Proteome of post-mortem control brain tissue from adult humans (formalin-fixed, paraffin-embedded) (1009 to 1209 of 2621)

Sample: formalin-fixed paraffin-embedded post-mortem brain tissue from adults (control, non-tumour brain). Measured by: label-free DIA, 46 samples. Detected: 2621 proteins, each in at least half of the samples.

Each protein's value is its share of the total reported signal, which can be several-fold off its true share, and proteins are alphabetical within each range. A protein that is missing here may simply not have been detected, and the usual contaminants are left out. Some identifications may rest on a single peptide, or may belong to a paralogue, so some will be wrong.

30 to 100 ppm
gene	protein
ACADM	Medium-chain specific acyl-CoA dehydrogenase, mitochondrial
ACADVL	Very long-chain specific acyl-CoA dehydrogenase, mitochondrial
ACSS1	Acetyl-coenzyme A synthetase 2-like, mitochondrial
ACTN2	Alpha-actinin-2
ADRM1	Proteasomal ubiquitin receptor ADRM1
AGAP3	Arf-GAP with GTPase, ANK repeat and PH domain-containing protein 3
AMPD2	AMP deaminase 2
ANXA11	Annexin A11
ANXA7	Annexin A7
AP3B2	AP-3 complex subunit beta-2
APEH	Acylamino-acid-releasing enzyme
APEX1	DNA repair nuclease/redox regulator APEX1
ARFGAP1	ADP-ribosylation factor GTPase-activating protein 1
ARHGEF2	Rho guanine nucleotide exchange factor 2
ARL3	ADP-ribosylation factor-like protein 3
ASPA	Aspartoacylase
ATAD3A	ATPase family AAA domain-containing protein 3A
ATAT1	Alpha-tubulin N-acetyltransferase 1
ATCAY	Caytaxin
ATL1	Atlastin-1
ATP2B3	Plasma membrane calcium-transporting ATPase 3
ATP6V1C1	V-type proton ATPase subunit C 1
B2M	Beta-2-microglobulin
BBOX1	Gamma-butyrobetaine dioxygenase
BRSK1	Serine/threonine-protein kinase BRSK1
CALB1	Calbindin
CAPG	Macrophage-capping protein
CARHSP1	Calcium-regulated heat-stable protein 1
CCDC6	Coiled-coil domain-containing protein 6
CHMP6	Charged multivesicular body protein 6
CIAPIN1	Anamorsin
CMPK1	UMP-CMP kinase
CNPY2	Protein canopy homolog 2
CNTNAP2	Contactin-associated protein-like 2
COASY	Bifunctional coenzyme A synthase
COL18A1	Collagen alpha-1(XVIII) chain
CORO1B	Coronin-1B
CPNE1	Copine-1
CPNE6	Copine-6
CPSF7	Cleavage and polyadenylation specificity factor subunit 7
CTSZ	Cathepsin Z
CUL1	Cullin-1
CYBRD1	Plasma membrane ascorbate-dependent reductase CYBRD1
CYRIB	CYFIP-related Rac1 interactor B
DAO	D-amino-acid oxidase
DCTN3	Dynactin subunit 3
DDX17	Probable ATP-dependent RNA helicase DDX17
DGLUCY	D-glutamate cyclase, mitochondrial
DLG1	Disks large homolog 1
DNAJA1	DnaJ homolog subfamily A member 1
DTNA	Dystrobrevin alpha
EIF2S1	Eukaryotic translation initiation factor 2 subunit 1
EIF4H	Eukaryotic translation initiation factor 4H
EIF5	Eukaryotic translation initiation factor 5
EPHX2	Bifunctional epoxide hydrolase 2
ERLIN2	Erlin-2
ERP29	Endoplasmic reticulum resident protein 29
ERP44	Endoplasmic reticulum resident protein 44
ESYT1	Extended synaptotagmin-1
FARSA	Phenylalanine--tRNA ligase alpha subunit
FKBP2	Peptidyl-prolyl cis-trans isomerase FKBP2
FLNB	Filamin-B
FLNC	Filamin-C
FMNL2	Formin-like protein 2
FN3KRP	Ketosamine-3-kinase
FUBP1	Far upstream element-binding protein 1
FUBP3	Far upstream element-binding protein 3
GABRA1	Gamma-aminobutyric acid receptor subunit alpha-1
GAPVD1	GTPase-activating protein and VPS9 domain-containing protein 1
GARS1	Glycine--tRNA ligase
GATM	Glycine amidinotransferase, mitochondrial
GCDH	Glutaryl-CoA dehydrogenase, mitochondrial
GCLC	Glutamate--cysteine ligase catalytic subunit
GIT1	ARF GTPase-activating protein GIT1
GPD2	Glycerol-3-phosphate dehydrogenase, mitochondrial
GPX4	Phospholipid hydroperoxide glutathione peroxidase GPX4
GSK3A	Glycogen synthase kinase-3 alpha
GSTM3	Glutathione S-transferase Mu 3
GYG1	Glycogenin-1
HADH	Hydroxyacyl-coenzyme A dehydrogenase, mitochondrial
HPCAL4	Hippocalcin-like protein 4
HSD17B4	Peroxisomal multifunctional enzyme type 2
ILF2	Interleukin enhancer-binding factor 2
IPO5	Importin-5
IQGAP1	Ras GTPase-activating-like protein IQGAP1
ISYNA1	Inositol-3-phosphate synthase 1
ITGB1	Integrin beta-1
KIFBP	KIF-binding protein
KYAT3	Kynurenine--oxoglutarate transaminase 3
LAMC1	Laminin subunit gamma-1
LETM1	Mitochondrial proton/calcium exchanger protein
LGALS3	Galectin-3
LGALS3BP	Galectin-3-binding protein
LRP1	Prolow-density lipoprotein receptor-related protein 1
LRPPRC	Leucine-rich PPR motif-containing protein, mitochondrial
LYPLA1	Acyl-protein thioesterase 1
MAPRE1	Microtubule-associated protein RP/EB family member 1
MAPRE2	Microtubule-associated protein RP/EB family member 2
MARS1	Methionine--tRNA ligase, cytoplasmic
MCAM	Cell surface glycoprotein MUC18
MCU	Calcium uniporter protein, mitochondrial
ME1	NADP-dependent malic enzyme
ME2	NAD-dependent malic enzyme, mitochondrial
MYH10	Myosin-10
MYO18A	
MYO1C	Unconventional myosin-Ic
NDUFS8	NADH dehydrogenase [ubiquinone] iron-sulfur protein 8, mitochondrial
NES	Nestin
NHERF2	Na(+)/H(+) exchange regulatory cofactor NHE-RF2
NID1	Nidogen-1
NID2	Nidogen-2
NONO	Non-POU domain-containing octamer-binding protein
NUDC	Nuclear migration protein nudC
OGA	Protein O-GlcNAcase
OSBPL1A	Oxysterol-binding protein-related protein 1
PA2G4	Proliferation-associated protein 2G4
PAICS	Bifunctional phosphoribosylaminoimidazole carboxylase/phosphoribosylaminoimidazole succinocarboxamide synthetase
PALS2	Protein PALS2
PCCA	Propionyl-CoA carboxylase alpha chain, mitochondrial
PCCB	Propionyl-CoA carboxylase beta chain, mitochondrial
PDHX	Pyruvate dehydrogenase protein X component, mitochondrial
PEPD	Xaa-Pro dipeptidase
PEX5L	PEX5-related protein
PFKL	ATP-dependent 6-phosphofructokinase, liver type
PGM2	Phosphopentomutase
PI4KA	Phosphatidylinositol 4-kinase alpha
PLD3	5'-3' exonuclease PLD3
PLPBP	Pyridoxal phosphate homeostasis protein
PPFIA2	Liprin-alpha-2
PPFIA3	Liprin-alpha-3
PPM1F	Protein phosphatase 1F
PPM1H	Protein phosphatase 1H
PPP1CA	Serine/threonine-protein phosphatase PP1-alpha catalytic subunit
PPP2R5D	Serine/threonine-protein phosphatase 2A 56 kDa regulatory subunit delta isoform
PPP3R1	Calcineurin subunit B type 1
PRDX4	Peroxiredoxin-4
PSD3	PH and SEC7 domain-containing protein 3
PSMA3	Proteasome subunit alpha type-3
PSMA6	Proteasome subunit alpha type-6
PSMB9	Proteasome subunit beta type-9
PSMC2	26S proteasome regulatory subunit 7
PSMC4	26S proteasome regulatory subunit 6B
PSMD2	26S proteasome non-ATPase regulatory subunit 2
RABL6	Rab-like protein 6
RANBP1	Ran-specific GTPase-activating protein
RBBP9	Serine hydrolase RBBP9
RBM12	RNA-binding protein 12
RDX	Radixin
REEP5	Receptor expression-enhancing protein 5
RHEB	GTP-binding protein Rheb
RPL11	Large ribosomal subunit protein uL5
RPL27	Large ribosomal subunit protein eL27
RPL28	Large ribosomal subunit protein eL28
RPN1	Dolichyl-diphosphooligosaccharide--protein glycosyltransferase subunit 1
RPS12	Small ribosomal subunit protein eS12
RPS15	Small ribosomal subunit protein uS19
RPS28	Small ribosomal subunit protein eS28
RPS7	Small ribosomal subunit protein eS7
RUVBL1	RuvB-like 1
RUVBL2	RuvB-like 2
SAMHD1	Deoxynucleoside triphosphate triphosphohydrolase SAMHD1
SBF1	Myotubularin-related protein 5
SCAI	Protein SCAI
SEC31A	Protein transport protein Sec31A
SGTA	Small glutamine-rich tetratricopeptide repeat-containing protein alpha
SH3GL3	Endophilin-A3
SIAE	Sialate O-acetylesterase
SLC25A11	Mitochondrial 2-oxoglutarate/malate carrier protein
SLC25A22	Mitochondrial glutamate carrier 1
SLC25A5	ADP/ATP translocase 2
SLC30A3	Probable proton-coupled zinc antiporter SLC30A3
SLC6A17	Sodium-dependent neutral amino acid transporter SLC6A17
SOX9	Transcription factor SOX-9
STAT1	Signal transducer and activator of transcription 1-alpha/beta
STX4	Syntaxin-4
SYNGAP1	Ras/Rap GTPase-activating protein SynGAP
SYT2	Synaptotagmin-2
TAGLN	Transgelin
TBCC	Tubulin-specific chaperone C
TBCD	Tubulin-specific chaperone D
TLN1	Talin-1
TLN2	Talin-2
TMEM245	Transmembrane protein 245
TMSB10	Thymosin beta-10
TMT1A	Thiol S-methyltransferase TMT1A
TMX4	Thioredoxin-related transmembrane protein 4
TPM4	Tropomyosin alpha-4 chain
TPPP3	Tubulin polymerization-promoting protein family member 3
TRIM3	Tripartite motif-containing protein 3
TSTD1	Thiosulfate:glutathione sulfurtransferase
UBQLN2	Ubiquilin-2
UBXN6	UBX domain-containing protein 6
UFC1	Ubiquitin-fold modifier-conjugating enzyme 1
VAPA	Vesicle-associated membrane protein-associated protein A
VARS1	Valine--tRNA ligase
VDAC3	Non-selective voltage-gated ion channel VDAC3
VPS4A	Vacuolar protein sorting-associated protein 4A
WASF1	Actin-binding protein WASF1
XPO7	Exportin-7
YARS1	Tyrosine--tRNA ligase, cytoplasmic
ZYX	Zyxin